**Mus musculus Cpne3 Copine-3 (entries 1 to 210 of 420)**

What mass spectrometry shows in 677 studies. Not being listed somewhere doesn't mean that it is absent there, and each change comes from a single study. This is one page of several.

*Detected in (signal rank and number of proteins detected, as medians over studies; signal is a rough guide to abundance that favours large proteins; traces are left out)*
lung neutrophils	no. 150 of 4000 (2 studies, 140 to 160)
bone marrow neutrophils	no. 200 of 3700 (4 studies, 120 to 270)
blood myeloid cells	no. 330 of 6000 (1 study)
synovial fluid	no. 200 of 2000 (1 study)
Hoxb8-derived neutrophils	no. 300 of 3900 (1 study)
glomeruli	no. 580 of 9700 (1 study)
back skin dermis	no. 260 of 1900 (1 study)
kidney glomerulus	no. 560 of 8800 (1 study)
thoracic aorta	no. 570 of 7900 (1 study)
superior mesenteric artery	no. 340 of 2400 (1 study)
tear fluid	no. 250 of 1300 (2 studies, 130 to 380)
jejunum	no. 520 of 5400 (3 studies, 230 to 1200)
mini-oocytes	no. 550 of 6000 (1 study)
calvaria	no. 500 of 4600 (1 study)
nucleus pulposus	no. 490 of 4300 (1 study)
preosteoclasts	no. 570 of 5600 (1 study)
large intestine	no. 650 of 7300 (1 study)
gonadal adipose tissue	no. 620 of 6400 (1 study)
spinal cord macrophages	no. 730 of 8400 (1 study)
proximal colon	no. 630 of 5900 (1 study)
lineage-negative bone marrow cells	no. 520 of 4000 (1 study)
tenocytes	no. 670 of 6200 (1 study)
distal colon	no. 660 of 6000 (1 study)
liver-recruited macrophages	no. 580 of 4600 (1 study)
peritoneal macrophages	no. 710 of 6800 (1 study)
macrophages	no. 640 of 5500 (2 studies)
bone marrow	no. 450 of 2600 (5 studies, 240 to 660)
monocytic MDSCs	no. 400 of 1900 (1 study)
hepatoma cells	no. 860 of 8600 (1 study)
aorta	no. 560 of 3600 (5 studies, 210 to 820)
cultured microglia	no. 800 of 7000 (1 study)
intestine	no. 750 of 6000 (4 studies, 280 to 2300)
kidney abscess (Mus musculus with Staphylococcus aureus)	no. 450 of 2100 (1 study)
cortical thymic epithelial cells	no. 540 of 2900 (1 study)
ear dermis	no. 450 of 2000 (1 study)
subcutaneous white adipose tissue	no. 790 of 6100 (3 studies, 610 to 1300)
gonadal white adipocytes	no. 890 of 7600 (1 study)
cortical astrocytes	no. 830 of 6500 (1 study)
stomach	no. 900 of 7700 (3 studies, 560 to 960)
bone marrow inflammatory monocytes	no. 840 of 6700 (1 study)
glomerulus	no. 670 of 4200 (5 studies, 530 to 1800)
cornea	no. 330 of 1000 (2 studies, 290 to 370)
hematopoietic stem cells	no. 730 of 4900 (2 studies, 720 to 730)
dorsal root ganglion	no. 940 of 7900 (3 studies, 820 to 1400)
lens fiber cells	no. 510 of 2300 (1 study)
B16 cells	no. 800 of 5600 (1 study)
gonadal white adipose tissue	no. 350 of 1000 (1 study)
small intestine	no. 850 of 6000 (2 studies, 830 to 860)
intestinal organoids	no. 740 of 4600 (3 studies, 710 to 940)
splenic red pulp macrophages	no. 880 of 6400 (1 study)
bone marrow myeloid cells	no. 190 of 300 (1 study)
forearm bone	no. 900 of 6400 (1 study)
peripheral nerve	no. 620 of 2900 (1 study)
iKras PDAC cells	no. 820 of 5100 (1 study)
astrocytes	no. 950 of 6800 (2 studies, 190 to 1700)
liver sinusoidal endothelial cells	no. 940 of 6500 (1 study)
Hepa 1-6 cells	no. 920 of 6100 (2 studies, 700 to 1100)
subcutaneous adipose tissue	no. 940 of 6200 (2 studies, 720 to 1200)
lung tumor	no. 900 of 5500 (1 study)
hematopoietic progenitor cells	no. 980 of 6600 (1 study)
bronchoalveolar lavage fluid	no. 530 of 1900 (2 studies, 450 to 610)
bone marrow-derived macrophages	no. 730 of 3600 (13 studies, middle half 590 to 890)
embryo head	no. 1100 of 7400 (1 study)
liver endothelial cells	no. 790 of 4100 (1 study)
N9 microglia	no. 990 of 6300 (1 study)
pancreatic cancer cells	no. 1100 of 7100 (1 study)
primary hepatocytes	no. 880 of 4900 (2 studies, 850 to 900)
hepatocytes	no. 910 of 5300 (4 studies, 710 to 2400)
bone marrow-derived dendritic cells (Mus musculus with Murine coronavirus)	no. 630 of 2600 (1 study)
bone marrow-derived dendritic cells	no. 670 of 2900 (2 studies, 660 to 680)
pelvis	no. 980 of 6100 (1 study)
spinal cord neural stem cells	no. 940 of 5400 (1 study)
Th2 cells	no. 1100 of 7200 (2 studies, 740 to 1400)
cornea (Mus musculus with Homo sapiens)	no. 370 of 830 (1 study)
microglia	no. 980 of 5600 (10 studies, middle half 810 to 1300)
cardiac outflow tract	no. 1000 of 6200 (1 study)
alveolar type 2 cells	no. 820 of 3700 (1 study)
cortical cultures	no. 870 of 4200 (1 study)
forebrain	no. 1200 of 7600 (1 study)
feces (microbial community with Mus musculus)	no. 370 of 750 (1 study)
visceral adipose tissue	no. 1100 of 6300 (2 studies)
blood basophils	no. 820 of 3700 (1 study)
spleen	no. 1100 of 6300 (12 studies, middle half 940 to 1300)
femur	no. 1100 of 6200 (1 study)
pericytes	no. 970 of 5000 (1 study)
MutuDC cells	no. 1100 of 6400 (1 study)
natural killer cells	no. 930 of 4600 (2 studies, 900 to 970)
AML cells	no. 1000 of 5600 (1 study)
γδT17 cells	no. 1100 of 6100 (1 study)
Hoxb8-FL cells	no. 710 of 2600 (1 study)
thymus	no. 1200 of 7800 (3 studies, 990 to 1500)
sciatic nerve	no. 1000 of 5500 (6 studies, 660 to 1300)
C2C12 myoblasts	no. 590 of 1700 (1 study)
CD4+ T cells	no. 1100 of 6100 (9 studies, middle half 1100 to 1200)
podocytes	no. 1100 of 5500 (2 studies, 970 to 1200)
activated splenocytes	no. 1000 of 5000 (1 study)
Paneth cells	no. 990 of 4600 (1 study)
lung	no. 1100 of 5400 (20 studies, middle half 820 to 1400)
Paneth cells (Mus musculus with Salmonella enterica)	no. 1000 of 4600 (1 study)
submandibular gland	no. 910 of 3900 (1 study)
neural progenitor cells	no. 930 of 4000 (2 studies, 700 to 1200)
blood progenitor cells	no. 1400 of 8300 (1 study)
peritoneal exudate cells	no. 1000 of 4700 (1 study)
LM3 cells	no. 1100 of 5800 (1 study)
mesangial cells	no. 890 of 3500 (1 study)
pancreas	no. 1300 of 7400 (2 studies, 1200 to 1400)
MII oocytes	no. 1100 of 5200 (3 studies, 960 to 2100)
ileum	no. 610 of 1600 (3 studies, 570 to 740)
sublingual gland	no. 960 of 3900 (1 study)
colon (Mus musculus with Citrobacter rodentium)	no. 1100 of 4700 (1 study)
Hoxb8-derived macrophages	no. 1100 of 5100 (2 studies, 900 to 1300)
lung fibroblasts	no. 1300 of 7100 (1 study)
GT1-7 cells	no. 960 of 3700 (1 study)
leukemia stem cells	no. 1200 of 6100 (2 studies, 1100 to 1300)
aortic root	no. 780 of 2400 (1 study)
ovary	no. 1300 of 6900 (2 studies, 1100 to 1600)
lymph node T cells	no. 1300 of 7000 (1 study)
colon	no. 940 of 3400 (11 studies, middle half 780 to 1200)
IMG microglial cells	no. 1400 of 7700 (2 studies)
cytotoxic T cells	no. 1300 of 6600 (5 studies, 1100 to 1600)
alveolar macrophages	no. 1000 of 4000 (1 study)
adipose tissue	no. 1300 of 6500 (1 study)
anterior presomitic mesoderm	no. 1400 of 7500 (1 study)
activated B cells	no. 1400 of 7800 (2 studies, 1100 to 1800)
cecum	no. 1100 of 4200 (1 study)
kidney tubules	no. 1300 of 6100 (2 studies, 1200 to 1300)
posterior presomitic mesoderm	no. 1400 of 7400 (1 study)
spleen B cells	no. 1300 of 5900 (2 studies)
pancreatic cancer organoids	no. 1200 of 5100 (1 study)
RAW264.7 cells	no. 1200 of 5100 (4 studies, 760 to 1300)
skin fibroblasts	no. 1200 of 5400 (1 study)
peritoneal mast cells	no. 1100 of 4700 (1 study)
oocytes	no. 1000 of 3600 (5 studies, 650 to 1600)
bone marrow pro/pre-B cells	no. 1100 of 4200 (1 study)
embryonic fibroblasts	no. 1200 of 4800 (26 studies, middle half 890 to 1400)
liver	no. 1200 of 4800 (86 studies, middle half 1000 to 1400)
bone marrow monocytes	no. 1100 of 4100 (1 study)
gastric epithelial cells	no. 1100 of 4400 (1 study)
cardiomyocytes	no. 1300 of 5800 (2 studies, 550 to 2000)
full-grown oocytes	no. 970 of 3200 (2 studies, 760 to 1200)
MH22a cells	no. 1400 of 6300 (1 study)
circle of Willis	no. 1100 of 4000 (1 study)
somites	no. 1500 of 7500 (1 study)
bEnd.3 cells	no. 1300 of 5300 (2 studies, 860 to 1600)
CD8+ T cells	no. 1400 of 6500 (15 studies, middle half 1100 to 1600)
colon epithelium (Mus musculus with Citrobacter rodentium)	no. 1400 of 6300 (1 study)
lung tumor-derived cells	no. 740 of 1800 (1 study)
primary myoblasts	no. 1200 of 5000 (2 studies, 1200 to 1300)
MEF cells	no. 1300 of 5100 (1 study)
abscess interface (Mus musculus with Staphylococcus aureus)	no. 830 of 2200 (1 study)
kidney medullary cells	no. 1200 of 4200 (1 study)
pulmonary artery smooth muscle cells	no. 850 of 2200 (1 study)
mammary tumor cells	no. 950 of 2800 (2 studies, 690 to 1200)
T-cell blasts	no. 1200 of 4100 (1 study)
LLC cells	no. 1400 of 5500 (1 study)
colon tuft cells	no. 530 of 830 (1 study)
muscle stem cells	no. 1400 of 5900 (2 studies, 1100 to 1700)
calvarial osteoblasts	no. 1300 of 4800 (1 study)
lung adenocarcinoma cells	no. 1400 of 5500 (1 study)
intestinal epithelial cells	no. 1600 of 7300 (1 study)
paw skin	no. 1600 of 6900 (2 studies, 1200 to 1900)
cortical cultures (Mus musculus with Human alphaherpesvirus 1)	no. 1200 of 4100 (1 study)
spermatocytes	no. 1600 of 7000 (1 study)
CLU177 cells	no. 1200 of 4100 (1 study)
spleen T cells	no. 1100 of 3300 (1 study)
saliva	no. 1000 of 2700 (1 study)
marginal zone B cells	no. 1300 of 4900 (1 study)
C2C12 cells	no. 1500 of 6100 (2 studies, 1000 to 2000)
splenic marginal zone B cells	no. 1400 of 4900 (1 study)
kidney	no. 1400 of 5100 (26 studies, middle half 1100 to 1500)
small cell lung cancer cells	no. 1500 of 5700 (1 study)
immortalized bone marrow-derived macrophages	no. 1300 of 4400 (5 studies, 1100 to 2500)
NIH-3T3 cells	no. 1400 of 4900 (7 studies, 1100 to 2300)
sperm	no. 1400 of 4600 (2 studies, 1200 to 1600)
skin	no. 1000 of 2600 (4 studies, 970 to 1200)
urine	no. 730 of 1300 (2 studies, 420 to 1000)
Pfa1 embryonic fibroblasts	no. 890 of 1900 (1 study)
glomerular endothelial cells	no. 1300 of 4000 (1 study)
activated T cells	no. 970 of 2300 (1 study)
Ba/F3 cells	no. 1400 of 4900 (3 studies, 1300 to 1500)
2-cell embryo	no. 970 of 2200 (1 study)
muscle satellite cells	no. 1100 of 2700 (1 study)
B cells	no. 1600 of 6000 (3 studies, 1300 to 1900)
EpH4 cells	no. 880 of 1800 (1 study)
colon epithelial cells	no. 1400 of 4700 (5 studies, 1200 to 2000)
brown adipose tissue	no. 1400 of 4300 (11 studies, middle half 1300 to 1500)
fibroblasts	no. 1700 of 6400 (2 studies, 1300 to 2000)
retinal progenitor cells	no. 1400 of 4700 (1 study)
MPC3 cells	no. 1100 of 2500 (1 study)
lymph node fibroblastic reticular cells	no. 1100 of 2800 (1 study)
colon crypt stem cells	no. 860 of 1600 (1 study)
bone marrow-derived macrophages (Mus musculus with Mycobacterium avium)	no. 1000 of 2100 (1 study)
1-cell embryo	no. 1100 of 2500 (1 study)
naive CD8+ T cells	no. 1500 of 4700 (2 studies, 1400 to 1600)
spinal cord stem cell cultures	no. 1500 of 4900 (1 study)
gastruloids	no. 1600 of 5000 (1 study)
epididymal white adipose tissue	no. 1500 of 4800 (5 studies, 1100 to 2000)
Y1 cells	no. 1300 of 3400 (1 study)
3T3-L1 adipocytes	no. 1200 of 3000 (1 study)
BMA3.1A7 cells	no. 1700 of 5500 (1 study)
cecal submucosal edema	no. 1000 of 2100 (1 study)
neural stem cells	no. 1400 of 4000 (3 studies, 1400 to 1600)
hepatocellular carcinoma tumor	no. 750 of 1100 (1 study)
B16-F10 cells	no. 2000 of 7400 (1 study)
reprogrammed hepatocytes	no. 1400 of 3800 (1 study)
late 2-cell embryo	no. 1700 of 5200 (2 studies, 1200 to 2200)
granulosa cells	no. 1300 of 3200 (1 study)
blastocyst	no. 1500 of 4300 (4 studies, 1400 to 2800)
pancreatic islets	no. 1800 of 5900 (5 studies, 1200 to 2900)
8-cell embryo	no. 1500 of 3900 (2 studies, 970 to 2000)